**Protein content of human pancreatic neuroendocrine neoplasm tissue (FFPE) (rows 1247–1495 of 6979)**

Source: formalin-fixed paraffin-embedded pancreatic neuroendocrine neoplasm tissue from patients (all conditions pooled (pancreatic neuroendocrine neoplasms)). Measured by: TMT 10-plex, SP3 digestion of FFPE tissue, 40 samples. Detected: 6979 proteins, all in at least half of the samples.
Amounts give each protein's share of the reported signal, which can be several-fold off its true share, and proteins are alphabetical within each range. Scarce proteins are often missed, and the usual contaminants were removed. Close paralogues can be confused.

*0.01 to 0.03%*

| gene | protein name |
| --- | --- |
| A1BG | Alpha-1B-glycoprotein |
| AACS | Acetoacetyl-CoA synthetase |
| ACACA | Acetyl-CoA carboxylase 1 |
| ACOT2 | Acyl-coenzyme A thioesterase 2, mitochondrial |
| ADNP | Activity-dependent neuroprotector homeobox protein |
| AHCYL1 | S-adenosylhomocysteine hydrolase-like protein 1 |
| AHSA1 | Activator of 90 kDa heat shock protein ATPase homolog 1 |
| AIMP1 | Aminoacyl tRNA synthase complex-interacting multifunctional protein 1 |
| AIMP2 | Aminoacyl tRNA synthase complex-interacting multifunctional protein 2 |
| AIP | AH receptor-interacting protein |
| ALDH1B1 | Aldehyde dehydrogenase X, mitochondrial |
| ALYREF | THO complex subunit 4 |
| AP1M1 | AP-1 complex subunit mu-1 |
| AP3D1 | AP-3 complex subunit delta-1 |
| APOH | Beta-2-glycoprotein 1 |
| APPL1 | DCC-interacting protein 13-alpha |
| ARFGAP2 | ADP-ribosylation factor GTPase-activating protein 2 |
| ARFGEF2 | Brefeldin A-inhibited guanine nucleotide-exchange protein 2 |
| ARFIP1 | Arfaptin-1 |
| ARGLU1 | Arginine and glutamate-rich protein 1 |
| ARPC1B | Actin-related protein 2/3 complex subunit 1B |
| ASAH1 | Acid ceramidase |
| ATL3 | Atlastin-3 |
| ATOX1 | Copper transport protein ATOX1 |
| ATP1B1 | Sodium/potassium-transporting ATPase subunit beta-1 |
| ATP5PF | ATP synthase peripheral stalk subunit F6, mitochondrial |
| ATP6V1H | V-type proton ATPase subunit H |
| AUH | Methylglutaconyl-CoA hydratase, mitochondrial |
| BLMH | Bleomycin hydrolase |
| BSG | Basigin |
| BTF3 | Transcription factor BTF3 |
| BZW1 | eIF5-mimic protein 2 |
| C19orf53 | Leydig cell tumor 10 kDa protein homolog |
| C9 | Complement component C9 |
| CACNA2D1 | Voltage-dependent calcium channel subunit alpha-2/delta-1 |
| CALU | Calumenin |
| CAPZA1 | F-actin-capping protein subunit alpha-1 |
| CCDC93 | Coiled-coil domain-containing protein 93 |
| CD2AP | CD2-associated protein |
| CEP170 | Centrosomal protein of 170 kDa |
| CHMP1B | Charged multivesicular body protein 1b |
| CLIP2 | CAP-Gly domain-containing linker protein 2 |
| CLPB | Mitochondrial disaggregase |
| CNBP | CCHC-type zinc finger nucleic acid binding protein |
| CNN3 | Calponin-3 |
| CNPY2 | Protein canopy homolog 2 |
| CPNE3 | Copine-3 |
| CRAT | Carnitine O-acetyltransferase |
| CRYAB | Alpha-crystallin B chain |
| CSPG4 | Chondroitin sulfate proteoglycan 4 |
| CSTF2 | Cleavage stimulation factor subunit 2 |
| DBN1 | Drebrin |
| DDX21 | Nucleolar RNA helicase 2 |
| DDX39A | ATP-dependent RNA helicase DDX39A |
| DEK | Protein DEK |
| DHRS7 | Dehydrogenase/reductase SDR family member 7 |
| DHX30 | ATP-dependent RNA helicase DHX30 |
| DIP2B | Disco-interacting protein 2 homolog B |
| DST | Dystonin |
| EDC4 | Enhancer of mRNA-decapping protein 4 |
| EHD2 | EH domain-containing protein 2 |
| EIF2S2 | Eukaryotic translation initiation factor 2 subunit 2 |
| EIF3J | Eukaryotic translation initiation factor 3 subunit J |
| EIF3L | Eukaryotic translation initiation factor 3 subunit L |
| ELAPOR1 | Endosome/lysosome-associated apoptosis and autophagy regulator 1 |
| ELOB | Elongin-B |
| EPHX1 | Epoxide hydrolase 1 |
| EPM2AIP1 | EPM2A-interacting protein 1 |
| EPS15L1 | Epidermal growth factor receptor substrate 15-like 1 |
| ERC1 | ELKS/Rab6-interacting/CAST family member 1 |
| ERH | Enhancer of rudimentary homolog |
| ERMP1 | Endoplasmic reticulum metallopeptidase 1 |
| EXOC8 | Exocyst complex component 8 |
| FABP5 | Fatty acid-binding protein 5 |
| FAM169A | Soluble lamin-associated protein of 75 kDa |
| FAM3C | Protein FAM3C |
| FDPS | Farnesyl pyrophosphate synthase |
| FDXR | NADPH:adrenodoxin oxidoreductase, mitochondrial |
| FKBP10 | Peptidyl-prolyl cis-trans isomerase FKBP10 |
| FKBP15 | FK506-binding protein 15 |
| FNDC3A | Fibronectin type-III domain-containing protein 3A |
| FOXK1 | Forkhead box protein K1 |
| FTO | Alpha-ketoglutarate-dependent dioxygenase FTO |
| FXR2 | RNA-binding protein FXR2 |
| GART | Trifunctional purine biosynthetic protein adenosine-3 |
| GATD3 | Glutamine amidotransferase-like class 1 domain-containing protein 3, mitochondrial |
| GBF1 | Golgi-specific brefeldin A-resistance guanine nucleotide exchange factor 1 |
| GCDH | Glutaryl-CoA dehydrogenase, mitochondrial |
| GDAP1 | Ganglioside-induced differentiation-associated protein 1 |
| GLS | Glutaminase kidney isoform, mitochondrial |
| GNB1 | Guanine nucleotide-binding protein G(I)/G(S)/G(T) subunit beta-1 |
| GNG12 | Guanine nucleotide-binding protein G(I)/G(S)/G(O) subunit gamma-12 |
| GNL1 | Guanine nucleotide-binding protein-like 1 |
| GOLGA3 | Golgin subfamily A member 3 |
| GOLM1 | Golgi membrane protein 1 |
| GORASP2 | Golgi reassembly-stacking protein 2 |
| GRHPR | Glyoxylate reductase/hydroxypyruvate reductase |
| HDAC1 | Histone deacetylase 1 |
| HDGFL2 | Hepatoma-derived growth factor-related protein 2 |
| HGS | Hepatocyte growth factor-regulated tyrosine kinase substrate |
| HIBCH | 3-hydroxyisobutyryl-CoA hydrolase, mitochondrial |
| HNRNPH1 | Heterogeneous nuclear ribonucleoprotein H |
| HRG | Histidine-rich glycoprotein |
| IDH3B | Isocitrate dehydrogenase [NAD] subunit beta, mitochondrial |
| IGKV3-20 | Immunoglobulin kappa variable 3-20 |
| KIAA1217 | Sickle tail protein homolog |
| KLC4 | Kinesin light chain 4 |
| KRT7 | Keratin, type II cytoskeletal 7 |
| LGALS3 | Galectin-3 |
| LIMS1 | LIM and senescent cell antigen-like-containing domain protein 1 |
| LMCD1 | LIM and cysteine-rich domains protein 1 |
| LMOD1 | Leiomodin-1 |
| LTBP1 | Latent-transforming growth factor beta-binding protein 1 |
| M6PR | Cation-dependent mannose-6-phosphate receptor |
| MATN2 | Matrilin-2 |
| ME1 | NADP-dependent malic enzyme |
| MESD | LRP chaperone MESD |
| MIA2 | Melanoma inhibitory activity protein 2 |
| MRE11 | Double-strand break repair protein MRE11 |
| MRPL11 | Large ribosomal subunit protein uL11m |
| MTCH2 | Mitochondrial carrier homolog 2 |
| MTOR | Serine/threonine-protein kinase mTOR |
| MTPN | Myotrophin |
| MYDGF | Myeloid-derived growth factor |
| NAGA | Alpha-N-acetylgalactosaminidase |
| NAMPT | Nicotinamide phosphoribosyltransferase |
| NAPG | Gamma-soluble NSF attachment protein |
| NCBP2 | Nuclear cap-binding protein subunit 2 |
| NDUFA2 | NADH dehydrogenase [ubiquinone] 1 alpha subcomplex subunit 2 |
| NDUFB6 | NADH dehydrogenase [ubiquinone] 1 beta subcomplex subunit 6 |
| NDUFS8 | NADH dehydrogenase [ubiquinone] iron-sulfur protein 8, mitochondrial |
| NHERF2 | Na(+)/H(+) exchange regulatory cofactor NHE-RF2 |
| NHLRC2 | NHL repeat-containing protein 2 |
| NIPSNAP1 | Protein NipSnap homolog 1 |
| NNMT | Nicotinamide N-methyltransferase |
| NPLOC4 | Nuclear protein localization protein 4 homolog |
| NSDHL | Sterol-4-alpha-carboxylate 3-dehydrogenase, decarboxylating |
| NSUN2 | RNA cytosine C(5)-methyltransferase NSUN2 |
| NUDT21 | Cleavage and polyadenylation specificity factor subunit 5 |
| NUP210 | Nuclear pore membrane glycoprotein 210 |
| NUTF2 | Nuclear transport factor 2 |
| PABPN1 | Polyadenylate-binding protein 2 |
| PAFAH1B3 | Platelet-activating factor acetylhydrolase IB subunit alpha1 |
| PAPSS1 | Bifunctional 3'-phosphoadenosine 5'-phosphosulfate synthase 1 |
| PARVA | Alpha-parvin |
| PC | Pyruvate carboxylase, mitochondrial |
| PCCB | Propionyl-CoA carboxylase beta chain, mitochondrial |
| PDS5A | Sister chromatid cohesion protein PDS5 homolog A |
| PEA15 | Astrocytic phosphoprotein PEA-15 |
| PFN2 | Profilin-2 |
| PGLS | 6-phosphogluconolactonase |
| PGM3 | Phosphoacetylglucosamine mutase |
| PGRMC2 | Membrane-associated progesterone receptor component 2 |
| PKP3 | Plakophilin-3 |
| PLVAP | Plasmalemma vesicle-associated protein |
| PMPCB | Mitochondrial-processing peptidase subunit beta |
| POR | NADPH--cytochrome P450 reductase |
| PPIF | Peptidyl-prolyl cis-trans isomerase F, mitochondrial |
| PPP1R21 | Protein phosphatase 1 regulatory subunit 21 |
| PPP3CA | Protein phosphatase 3 catalytic subunit alpha |
| PRKAA1 | 5'-AMP-activated protein kinase catalytic subunit alpha-1 |
| PRKACA | cAMP-dependent protein kinase catalytic subunit alpha |
| PRKAR1A | cAMP-dependent protein kinase type I-alpha regulatory subunit |
| PRP4K | Serine/threonine-protein kinase PRP4 homolog |
| PRPS1 | Ribose-phosphate pyrophosphokinase 1 |
| PRPSAP2 | Phosphoribosyl pyrophosphate synthase-associated protein 2 |
| PRRC2A | Protein PRRC2A |
| PSMD12 | 26S proteasome non-ATPase regulatory subunit 12 |
| PSMD13 | 26S proteasome non-ATPase regulatory subunit 13 |
| PSMD4 | 26S proteasome non-ATPase regulatory subunit 4 |
| PSMD8 | 26S proteasome non-ATPase regulatory subunit 8 |
| PTGR2 | Prostaglandin reductase 2 |
| PTK2 | Focal adhesion kinase 1 |
| PTPRN | Receptor-type tyrosine-protein phosphatase-like N |
| PUF60 | Poly(U)-binding-splicing factor PUF60 |
| PURB | Transcriptional regulator protein Pur-beta |
| QNG1 | Queuosine 5'-phosphate N-glycosylase/hydrolase |
| RAB3B | Ras-related protein Rab-3B |
| RAB3GAP1 | Rab3 GTPase-activating protein catalytic subunit |
| RABEP2 | Rab GTPase-binding effector protein 2 |
| RABGGTA | Geranylgeranyl transferase type-2 subunit alpha |
| RAI14 | Ankycorbin |
| RANBP3 | Ran-binding protein 3 |
| RCN1 | Reticulocalbin-1 |
| RNPS1 | RNA-binding protein with serine-rich domain 1 |
| ROCK1 | Rho-associated protein kinase 1 |
| RPL17 | Large ribosomal subunit protein uL22 |
| RPL19 | Large ribosomal subunit protein eL19 |
| RPL22 | Large ribosomal subunit protein eL22 |
| RPL29 | Large ribosomal subunit protein eL29 |
| RPL37 | Large ribosomal subunit protein eL37 |
| RPS15 | Small ribosomal subunit protein uS19 |
| S100A11 | Protein S100-A11 |
| SAR1A | Small COPII coat GTPase SAR1A |
| SCG5 | Neuroendocrine protein 7B2 |
| SCP2 | Sterol carrier protein 2 |
| SCPEP1 | Retinoid-inducible serine carboxypeptidase |
| SEC24D | Protein transport protein Sec24D |
| SF3A3 | Splicing factor 3A subunit 3 |
| SGTA | Small glutamine-rich tetratricopeptide repeat-containing protein alpha |
| SKP1 | S-phase kinase-associated protein 1 |
| SLC25A1 | Tricarboxylate transport protein, mitochondrial |
| SLC25A11 | Mitochondrial 2-oxoglutarate/malate carrier protein |
| SLC39A7 | Zinc transporter SLC39A7 |
| SLC3A2 | Amino acid transporter heavy chain SLC3A2 |
| SMS | Spermine synthase |
| SNW1 | SNW domain-containing protein 1 |
| SORD | Sorbitol dehydrogenase |
| SRP54 | Signal recognition particle subunit SRP54 |
| SRSF11 | Serine/arginine-rich splicing factor 11 |
| SSBP1 | Single-stranded DNA-binding protein, mitochondrial |
| SSR3 | Translocon-associated protein subunit gamma |
| SSRP1 | FACT complex subunit SSRP1 |
| STAT1 | Signal transducer and activator of transcription 1-alpha/beta |
| STAT3 | Signal transducer and activator of transcription 3 |
| STRAP | Serine-threonine kinase receptor-associated protein |
| SUMF2 | Inactive C-alpha-formylglycine-generating enzyme 2 |
| SUPT5H | Transcription elongation factor SPT5 |
| SVIL | Supervillin |
| SWAP70 | Switch-associated protein 70 |
| TARDBP | TAR DNA-binding protein 43 |
| TBCC | Tubulin-specific chaperone C |
| TCEA1 | Transcription elongation factor A protein 1 |
| TCERG1 | Transcription elongation regulator 1 |
| THBS2 | Thrombospondin-2 |
| THOP1 | Thimet oligopeptidase |
| TMA7 | Translation machinery-associated protein 7 |
| TMED9 | Transmembrane emp24 domain-containing protein 9 |
| TMEM43 | Transmembrane protein 43 |
| TMX1 | Thioredoxin-related transmembrane protein 1 |
| TOLLIP | Toll-interacting protein |
| TOM1L2 | TOM1-like protein 2 |
| TP53I3 | Quinone oxidoreductase PIG3 |
| TPSB2 | Tryptase beta-2 |
| TRIM25 | E3 ubiquitin/ISG15 ligase TRIM25 |
| TSN | Translin |
| TWF1 | Twinfilin-1 |
| UBE2M | NEDD8-conjugating enzyme Ubc12 |
| UBFD1 | Ubiquitin domain-containing protein UBFD1 |
| UCHL3 | Ubiquitin carboxyl-terminal hydrolase isozyme L3 |
| UFC1 | Ubiquitin-fold modifier-conjugating enzyme 1 |
| VPS18 | Vacuolar protein sorting-associated protein 18 homolog |
| VPS4B | Vacuolar protein sorting-associated protein 4B |
| VWA8 | von Willebrand factor A domain-containing protein 8 |
| WASHC2A | WASH complex subunit 2A |
| XPO7 | Exportin-7 |
| YTHDC1 | YTH domain-containing protein 1 |
| ZC3H18 | Zinc finger CCCH domain-containing protein 18 |
| ZC3HAV1 | Zinc finger CCCH-type antiviral protein 1 |